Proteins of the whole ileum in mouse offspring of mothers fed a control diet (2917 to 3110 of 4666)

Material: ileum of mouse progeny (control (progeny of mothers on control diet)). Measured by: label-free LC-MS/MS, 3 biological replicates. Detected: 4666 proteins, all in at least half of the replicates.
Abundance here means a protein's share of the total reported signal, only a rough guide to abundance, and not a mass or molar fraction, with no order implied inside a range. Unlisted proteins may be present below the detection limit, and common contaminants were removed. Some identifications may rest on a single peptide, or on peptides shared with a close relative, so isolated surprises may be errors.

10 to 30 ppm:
Abraxas2 (BRISC complex subunit Abraxas 2) [Q3TCJ1]; Acbd5 (Acyl-CoA-binding domain-containing protein 5) [Q5XG73]; Acp5 (Tartrate-resistant acid phosphatase type 5) [Q05117]; Acsm3 (Acyl-coenzyme A synthetase ACSM3, mitochondrial) [Q3UNX5]; Agrn (Agrin) [A2ASQ1]; Angel2 (Protein angel homolog 2) [Q8K1C0]; Apoa2 (Apolipoprotein A-II) [P09813]; Arid1a (AT-rich interactive domain-containing protein 1A) [A2BH40]; Arl3 (ADP-ribosylation factor-like protein 3) [Q9WUL7]; Bckdk (Branched-chain alpha-ketoacid dehydrogenase kinase) [O55028]; Bcl2l14 (Apoptosis facilitator Bcl-2-like protein 14) [Q9CPT0]; Bud31 (Protein BUD31 homolog) [Q6PGH1]; Cacna2d1 (Voltage-dependent calcium channel subunit alpha-2/delta-1) [O08532]; Ccdc190 (Coiled-coil domain-containing protein 190) [Q3URK1]; Cert1 (Ceramide transfer protein) [Q9EQG9]; Cnot9 (CCR4-NOT transcription complex subunit 9) [Q9JKY0].
Csnk1g3 (Casein kinase I isoform gamma-3) [Q8C4X2]; Cyth2 (Cytohesin-2) [P63034]; Dhcr24 (Delta(24)-sterol reductase) [Q8VCH6]; Dhodh (Dihydroorotate dehydrogenase (quinone), mitochondrial) [O35435]; Dnajc19 (Mitochondrial import inner membrane translocase subunit TIM14) [Q9CQV7]; Dynlrb1 (Dynein light chain roadblock-type 1) [P62627]; Eif3j2 (Eukaryotic translation initiation factor 3 subunit J-B) [Q66JS6]; Exoc3 (Exocyst complex component 3) [Q6KAR6]; F13a1 (Coagulation factor XIII A chain) [Q8BH61]; Fkbp5 (Peptidyl-prolyl cis-trans isomerase FKBP5) [Q64378]; Fndc3a (Fibronectin type-III domain-containing protein 3A) [Q8BX90]; Ftl1 (Ferritin light chain 1) [P29391]; Fut8 (Alpha-(1,6)-fucosyltransferase) [Q9WTS2]; Gbp1 (Guanylate-binding protein 1) [Q01514]; Git1 (ARF GTPase-activating protein GIT1) [Q68FF6]; Golga4 (Golgin subfamily A member 4) [Q91VW5].
Gucy1b1 (Guanylate cyclase soluble subunit beta-1) [O54865]; H2ac15 (Histone H2A type 1-K) [Q8CGP7]; Hars2 (Histidine--tRNA ligase, mitochondrial) [Q99KK9]; Hid1 (Protein HID1) [Q8R1F6]; Inpp5a (Inositol polyphosphate-5-phosphatase A) [Q7TNC9]; Kyat1 (Kynurenine--oxoglutarate transaminase 1) [Q8BTY1]; Mdp1 (Magnesium-dependent phosphatase 1) [Q9D967]; Mrpl19 (Large ribosomal subunit protein bL19m) [Q9D338]; Mrto4 (mRNA turnover protein 4 homolog) [Q9D0I8]; Mtmr12 (Myotubularin-related protein 12) [Q80TA6]; Mtmr6 (Phosphatidylinositol-3,5-bisphosphate 3-phosphatase MTMR6) [Q8VE11]; Nck2 (Cytoplasmic protein NCK2) [O55033]; Nop2 (28S rRNA (cytosine-C(5))-methyltransferase) [Q922K7]; Nxf1 (Nuclear RNA export factor 1) [Q99JX7]; Osbpl9 (Oxysterol-binding protein-related protein 9) [A2A8Z1]; Oxsm (3-oxoacyl-[acyl-carrier-protein] synthase, mitochondrial) [Q9D404].
P01644 (Ig kappa chain V-V region HP R16.7); Pam16 (Mitochondrial import inner membrane translocase subunit TIM16) [Q9CQV1]; Pcyox1l (Prenylcysteine oxidase 1-like) [Q8C7K6]; Pdk2 ([Pyruvate dehydrogenase (acetyl-transferring)] kinase isozyme 2, mitochondrial) [Q9JK42]; Plekha2 (Pleckstrin homology domain-containing family A member 2) [Q9ERS5]; Ppp1r12c (Protein phosphatase 1 regulatory subunit 12C) [Q3UMT1]; Prkaa2 (5'-AMP-activated protein kinase catalytic subunit alpha-2) [Q8BRK8]; Psmd9 (26S proteasome non-ATPase regulatory subunit 9) [Q9CR00]; Ptpn1 (Tyrosine-protein phosphatase non-receptor type 1) [P35821]; Ptpn23 (Tyrosine-protein phosphatase non-receptor type 23) [Q6PB44]; Ptprk (Receptor-type tyrosine-protein phosphatase kappa) [P35822]; Pttg1ip (Pituitary tumor-transforming gene 1 protein-interacting protein) [Q8R143]; Rabac1 (Prenylated Rab acceptor protein 1) [Q9Z0S9]; Scaf8 (SR-related and CTD-associated factor 8) [Q6DID3]; Sec16a (Protein transport protein Sec16A) [E9QAT4]; Serinc3 (Serine incorporator 3) [Q9QZI9].
Serpinb5 (Serpin B5) [P70124]; Serpind1 (Heparin cofactor 2) [P49182]; Serping1 (Plasma protease C1 inhibitor) [P97290]; Sigmar1 (Sigma non-opioid intracellular receptor 1) [O55242]; Smad2 (Mothers against decapentaplegic homolog 2) [Q62432]; Sort1 (Sortilin) [Q6PHU5]; Srp19 (Signal recognition particle 19 kDa protein) [Q9D7A6]; Srpk1 (SRSF protein kinase 1) [O70551]; Stat6 (Signal transducer and transcription activator 6) [P52633]; Stx4 (Syntaxin-4) [P70452]; Sumo1 (Small ubiquitin-related modifier 1) [P63166]; Trappc4 (Trafficking protein particle complex subunit 4) [Q9ES56]; Trmt6 (tRNA (adenine(58)-N(1))-methyltransferase non-catalytic subunit TRM6) [Q8CE96]; Tut7 (Terminal uridylyltransferase 7) [Q5BLK4]; Ybx3 (Y-box-binding protein 3) [Q9JKB3]; Yipf3 (Protein YIPF3) [Q3UDR8].
Zfr (Zinc finger RNA-binding protein) [O88532].

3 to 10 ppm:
Abcd1 (ATP-binding cassette sub-family D member 1) [P48410]; Abcf3 (ATP-binding cassette sub-family F member 3) [Q8K268]; Agpat1 (1-acyl-sn-glycerol-3-phosphate acyltransferase alpha) [O35083]; Ak1 (Adenylate kinase isoenzyme 1) [Q9R0Y5]; Akr1b8 (Aldose reductase-related protein 2) [P45377]; Ap3s1 (AP-3 complex subunit sigma-1) [Q9DCR2]; Arhgef7 (Rho guanine nucleotide exchange factor 7) [Q9ES28]; Armc8 (Armadillo repeat-containing protein 8) [Q9DBR3]; Atp6v0a1 (V-type proton ATPase 116 kDa subunit a 1) [Q9Z1G4]; Bin2 (Bridging integrator 2) [D3Z6Q9]; Brd1 (Bromodomain-containing protein 1) [G5E8P1]; C1galt1c1 (C1GALT1-specific chaperone 1) [Q9JMG2]; Ca13 (Carbonic anhydrase 13) [Q9D6N1]; Cd200 (OX-2 membrane glycoprotein) [O54901]; Chid1 (Chitinase domain-containing protein 1) [Q922Q9]; Chmp1a (Charged multivesicular body protein 1a) [Q921W0]; Clrn3 (Clarin-3) [Q8BHH8]; Cog1 (Conserved oligomeric Golgi complex subunit 1) [Q9Z160]; Coq5 (2-methoxy-6-polyprenyl-1,4-benzoquinol methylase, mitochondrial) [Q9CXI0]; Cpe (Carboxypeptidase E) [Q00493]; Creld2 (Protein disulfide isomerase Creld2) [Q9CYA0]; Cstf3 (Cleavage stimulation factor subunit 3) [Q99LI7]; Ctss (Cathepsin S) [O70370]; Dctn6 (Dynactin subunit 6) [Q9WUB4]; Ddrgk1 (DDRGK domain-containing protein 1) [Q80WW9]; Dennd4c (DENN domain-containing protein 4C) [A6H8H2]; Denr (Density-regulated protein) [Q9CQJ6]; Derl1 (Derlin-1) [Q99J56]; Dop1b (Protein DOP1B) [Q3UHQ6].
Dync1li2 (Cytoplasmic dynein 1 light intermediate chain 2) [Q6PDL0]; Eif2b4 (Translation initiation factor eIF2B subunit delta) [Q61749]; Emc8 (ER membrane protein complex subunit 8) [O70378]; Exosc8 (Exosome complex component RRP43) [Q9D753]; G6pc3 (Glucose-6-phosphatase 3) [Q6NSQ9]; Galnt3 (Polypeptide N-acetylgalactosaminyltransferase 3) [P70419]; Galnt5 (Polypeptide N-acetylgalactosaminyltransferase 5) [Q8C102]; Galnt6 (Polypeptide N-acetylgalactosaminyltransferase 6) [Q8C7U7]; Gmfb (Glia maturation factor beta) [Q9CQI3]; Gmpr (GMP reductase 1) [Q9DCZ1]; Gtf3c4 (General transcription factor 3C polypeptide 4) [Q8BMQ2]; Gys1 (Glycogen [starch] synthase, muscle) [Q9Z1E4]; Hccs (Holocytochrome c-type synthase) [P53702]; Hmga1 (High mobility group protein HMG-I/HMG-Y) [P17095]; Hook1 (Protein Hook homolog 1) [Q8BIL5]; Hsd3b3 (3 beta-hydroxysteroid dehydrogenase/Delta 5-->4-isomerase type 3) [P26150]; Hsdl1 (Inactive hydroxysteroid dehydrogenase-like protein 1) [Q8BTX9]; Htatip2 (Protein HTATIP2) [Q9Z2G9]; Ifi211 (Interferon-activable protein 211) [P0DOV1]; Ifitm3 (Interferon-induced transmembrane protein 3) [Q9CQW9]; Igbp1 (Immunoglobulin-binding protein 1) [Q61249]; Igf2r (Cation-independent mannose-6-phosphate receptor) [Q07113]; Il16 (Pro-interleukin-16) [O54824]; Il1r1 (Interleukin-1 receptor type 1) [P13504]; Ints7 (Integrator complex subunit 7) [Q7TQK1]; Itih2 (Inter-alpha-trypsin inhibitor heavy chain H2) [Q61703]; Iyd (Iodotyrosine deiodinase 1) [Q9DCX8]; Ktn1 (Kinectin) [Q61595]; Ldlr (Low-density lipoprotein receptor) [P35951].
Lsp1 (Lymphocyte-specific protein 1) [P19973]; Mars2 (Methionine--tRNA ligase, mitochondrial) [Q499X9]; Mrps18b (Small ribosomal subunit protein mS40) [Q99N84]; Mrps24 (Small ribosomal subunit protein uS3m) [Q9CQV5]; Ndufab1 (Acyl carrier protein, mitochondrial) [Q9CR21]; Nek7 (Serine/threonine-protein kinase Nek7) [Q9ES74]; Nherf4 (Na(+)/H(+) exchange regulatory cofactor NHE-RF4) [Q99MJ6]; Nup37 (Nucleoporin Nup37) [Q9CWU9]; Nup98 (Nuclear pore complex protein Nup98-Nup96) [Q6PFD9]; Oard1 (ADP-ribose glycohydrolase OARD1) [Q8R5F3]; Pak1ip1 (p21-activated protein kinase-interacting protein 1) [Q9DCE5]; Pank3 (Pantothenate kinase 3) [Q8R2W9]; Parp14 (Protein mono-ADP-ribosyltransferase PARP14) [Q2EMV9]; Pisd (Phosphatidylserine decarboxylase proenzyme, mitochondrial) [Q8BSF4]; Pla2g4c (Cytosolic phospholipase A2 gamma) [Q64GA5]; Plscr1 (Phospholipid scramblase 1) [Q9JJ00]; Ppil1 (Peptidyl-prolyl cis-trans isomerase-like 1) [Q9D0W5]; Ppp1r14a (Protein phosphatase 1 regulatory subunit 14A) [Q91VC7]; Pygl (Glycogen phosphorylase, liver form) [Q9ET01]; Rae1 (mRNA export factor) [Q8C570]; Rin3 (Ras and Rab interactor 3) [P59729]; Rpp30 (Ribonuclease P protein subunit p30) [O88796]; Sdr39u1 (Epimerase family protein SDR39U1) [Q5M8N4]; Septin1 (Septin-1) [P42209]; Sigirr (Single Ig IL-1-related receptor) [Q9JLZ8]; Sin3a (Paired amphipathic helix protein Sin3a) [Q60520]; Slc5a4a (Solute carrier family 5 member 4A) [Q9ET37]; Slc6a11 (Sodium- and chloride-dependent GABA transporter 3) [P31650]; Sltm (SAFB-like transcription modulator) [Q8CH25].
Smad4 (Mothers against decapentaplegic homolog 4) [P97471]; Smarce1 (SWI/SNF-related matrix-associated actin-dependent regulator of chromatin subfamily E member 1) [O54941]; Smug1 (Single-strand selective monofunctional uracil DNA glycosylase) [Q6P5C5]; Smyd5 (Protein-lysine N-trimethyltransferase SMYD5) [Q3TYX3]; Snap23 (Synaptosomal-associated protein 23) [O09044]; Snf8 (Vacuolar-sorting protein SNF8) [Q9CZ28]; Soat1 (Sterol O-acyltransferase 1) [Q61263]; Stard4 (StAR-related lipid transfer protein 4) [Q99JV5]; Strbp (Spermatid perinuclear RNA-binding protein) [Q91WM1]; Sun2 (SUN domain-containing protein 2) [Q8BJS4]; Syt17 (Synaptotagmin-17) [Q920M7]; Thumpd3 (tRNA (guanine(6)-N(2))-methyltransferase THUMP3) [P97770]; Timm8a2 (Putative mitochondrial import inner membrane translocase subunit Tim8 A-B) [Q4FZG7]; Tmem160 (Transmembrane protein 160) [Q9D938]; Tmem82 (Transmembrane protein 82) [Q8R115]; Tom1l1 (TOM1-like protein 1) [Q923U0]; Topaz1 (Protein TOPAZ1) [E5FYH1]; Trappc1 (Trafficking protein particle complex subunit 1) [Q5NCF2]; Trappc6b (Trafficking protein particle complex subunit 6B) [Q9D289]; Tsr1 (Pre-rRNA-processing protein TSR1 homolog) [Q5SWD9]; Upf2 (Regulator of nonsense transcripts 2) [A2AT37]; Vcpip1 (Deubiquitinating protein VCPIP1) [Q8CDG3]; Vps26c (Vacuolar protein sorting-associated protein 26C) [O35075]; Vta1 (Vacuolar protein sorting-associated protein VTA1 homolog) [Q9CR26]; Wbp11 (WW domain-binding protein 11) [Q923D5]; Zdhhc13 (Palmitoyltransferase ZDHHC13) [Q9CWU2].